## HXT1 (Low-affinity glucose transporter HXT1) in Saccharomyces cerevisiae

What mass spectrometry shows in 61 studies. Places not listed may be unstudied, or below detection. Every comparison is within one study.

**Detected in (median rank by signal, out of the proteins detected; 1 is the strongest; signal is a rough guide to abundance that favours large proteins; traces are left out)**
  cultured cells: no. 1100 of 3300 (44 studies, middle half 670 to 1400)

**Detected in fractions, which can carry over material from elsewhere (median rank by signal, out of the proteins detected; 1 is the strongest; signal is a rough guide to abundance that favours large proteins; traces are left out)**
  cultured cells, pellet fraction (high molecular weight complexes): no. 99 of 830 (1 study)
  cultured cells, vacuolar membrane: no. 200 of 2600 (1 study)
  cultured cells, carbonate-washed membranes: no. 300 of 2900 (1 study)
  cultured cells, ER membranes, Rtn1 immunoisolation: no. 290 of 2300 (1 study)
  cultured cells, mitochondria: no. 410 of 3500 (2 studies, 260 to 560)
  cultured cells, 6,000 g pellet: no. 470 of 4000 (1 study)
  cultured cells, insoluble fraction: no. 430 of 3300 (1 study)
  cultured cells, 12,000 g pellet: no. 460 of 3600 (1 study)
  cultured cells, ER membranes, Elo3 immunoisolation: no. 350 of 2100 (1 study)
  cultured cells, 1,000 g pellet: no. 630 of 3900 (1 study)
  cultured cells, 3,000 g pellet: no. 640 of 3900 (1 study)
  cultured cells, chromatin: no. 680 of 4000 (1 study)
  cultured cells, nucleus: no. 700 of 3400 (2 studies, 490 to 910)
  cultured cells, vacuoles: no. 600 of 2100 (1 study)
  cultured cells, crude membranes: no. 840 of 3500 (1 study)
  cultured cells, 24,000 g pellet: no. 960 of 3400 (1 study)

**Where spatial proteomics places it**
  plasma membrane: yeast cells

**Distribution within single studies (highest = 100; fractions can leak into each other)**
  fractions of cultured cells: carbonate-washed membranes 100, ER membranes, Rtn1 immunoisolation 92, crude membranes 41, whole 20
  fractions of cultured cells: 100 kDa filter retentate 100, 30 kDa filter retentate 18
  fractions of cultured cells: 6,000 g pellet 100, 3,000 g pellet 85, 1,000 g pellet 80, 12,000 g pellet 78, down to 78,000 g pellet 1

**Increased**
  tunicamycin (4 h) vs untreated, in rpn4 deletion cells [wild-type Saccharomyces cerevisiae cells grown in SCD medium]: 2.6-fold (n=4)
  30 min recovery vs YPE growth, wild type [Saccharomyces cerevisiae cells]: 4.2-fold (n=3)
  2 h recovery vs YPE growth, wild type [Saccharomyces cerevisiae cells]: 7.1-fold (n=3)
  PAN3 deletion vs wild type [Saccharomyces cerevisiae cells]: quantified only in PAN3 deletion (n=4)

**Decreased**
  rpn4 deletion vs wild type, both untreated [wild-type Saccharomyces cerevisiae cells grown in SCD medium]: 2.2-fold (n=4)
  NatB catalytic subunit (naa20) knockout vs wild type, both in synthetic complete medium at 30 °C [BY4741 yeast cells]: 1.7-fold (n=4)
  Zeocin vs untreated, in wild-type cells [chromatin fraction of alpha-factor G1-arrested Saccharomyces cerevisiae cells]: 1.4-fold (n=3)
  Hsf1 depletion with Msn2/Msn4 deletion vs control strain, at 42 °C for 30 min [Saccharomyces cerevisiae anchor-away strain cells]: 1.6-fold (n=3)
  desiccated and rehydrated soluble fraction vs total lysate [clarified lysate of Saccharomyces cerevisiae BY4742 cells from log-phase culture]: 3.6-fold (n=3)
  ethanol vs glucose as carbon source, wild type [Saccharomyces cerevisiae cells]: quantified only in WT glucose (n=4)
  FAS2 promoter and 5' UTR swap vs wild type [baker's yeast cells]: 1.6-fold (n=4)
  oleate vs glucose as carbon source [whole cells of Saccharomyces cerevisiae strain BY4741]: quantified only in glucose (n=4)
  prior heat shock vs no heat shock, 20 h glucose starvation [haploid Saccharomyces cerevisiae cells grown in SCD medium]: 1.7-fold (n=4)
  prior heat shock vs no heat shock, 1 h glucose starvation with antimycin A [haploid Saccharomyces cerevisiae cells grown in SCD medium]: 1.9-fold (n=4)

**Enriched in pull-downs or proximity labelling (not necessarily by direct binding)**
  eGFP-Atg8 pull-down (wild-type Ede1) vs untagged control [anti-GFP pull-downs from rapamycin-treated Saccharomyces cerevisiae cells]: quantified only in Atg8 with Ede1 (n=4)
  Mcm4-GFP pull-down vs untagged control, both with MMS [GFP-trap pull-downs from Saccharomyces cerevisiae W303 cells]: 3.6-fold (n=3)

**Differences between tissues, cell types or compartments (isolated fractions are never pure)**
  pellet vs supernatant fraction, unstressed [high-speed sedimentation fractions of cross-linked lysate of Saccharomyces cerevisiae cells expressing Myc-tagged Tpk3]: 11-fold higher (n=3)
  Elo3-isolated ER membranes vs whole cell lysate [Saccharomyces cerevisiae cells expressing Elo3 bait grown in SCD complete medium]: 11-fold higher (n=3)
  Rtn1-isolated ER membranes vs whole cell lysate [Saccharomyces cerevisiae cells expressing Rtn1 bait grown in SCD complete medium]: 9.1-fold higher (n=3)

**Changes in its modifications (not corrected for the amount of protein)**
  S16 phosphorylation (P32465): rim15 deletion vs wild type, both treated with rapamycin for 1 h [Saccharomyces cerevisiae cells grown in synthetic dextrose complete medium]: 2.1-fold higher (n=3)
  S16 phosphorylation (P32465): nitrogen starvation vs exponential growth, wild type [Saccharomyces cerevisiae wild-type cells grown in synthetic dextrose complete medium]: 2.5-fold lower (n=6)
  S16 phosphorylation (P32465): starvation vs exponential growth [Saccharomyces cerevisiae BY4741 cells]: 3.5-fold lower (n=2)
  S18 phosphorylation (P32465): nitrogen starvation vs exponential growth, wild type [Saccharomyces cerevisiae wild-type cells grown in synthetic dextrose complete medium]: 4.5-fold lower (n=6)
  S38 phosphorylation (P32465): 8 days of starvation vs exponential growth, both untreated [Saccharomyces cerevisiae cells grown in SD medium]: quantified only in exponential untreated (n=3)
  S38 phosphorylation (P32465): heat shock vs exponential growth, both untreated [Saccharomyces cerevisiae cells grown in SD medium]: 1.9-fold lower (n=3)
  S38 phosphorylation (P32465): starvation vs exponential growth [Saccharomyces cerevisiae BY4741 cells]: quantified only in Exponential (n=2)
  S44 phosphorylation (P32465): 8 days of starvation vs exponential growth, both untreated [Saccharomyces cerevisiae cells grown in SD medium]: quantified only in exponential untreated (n=3)
  S44 phosphorylation (P32465): starvation vs exponential growth [Saccharomyces cerevisiae BY4741 cells]: 75-fold lower (n=2)
  S46 phosphorylation (P32465): rim15 deletion vs wild type, both treated with rapamycin for 1 h [Saccharomyces cerevisiae cells grown in synthetic dextrose complete medium]: 3.1-fold higher (n=3)
  S46 phosphorylation (P32465): starvation vs exponential growth [Saccharomyces cerevisiae BY4741 cells]: quantified only in Exponential (n=2)
  S537 phosphorylation (P32465): npr1 deletion vs wild type, both treated with rapamycin for 1 h [Saccharomyces cerevisiae cells grown in synthetic dextrose complete medium]: 15-fold lower (n=3)
  S537 phosphorylation (P32465): nitrogen starvation vs exponential growth, wild type [Saccharomyces cerevisiae wild-type cells grown in synthetic dextrose complete medium]: 8.3-fold higher (n=6)
  S9 phosphorylation (P32465): nitrogen starvation vs exponential growth, wild type [Saccharomyces cerevisiae wild-type cells grown in synthetic dextrose complete medium]: 2.4-fold higher (n=6)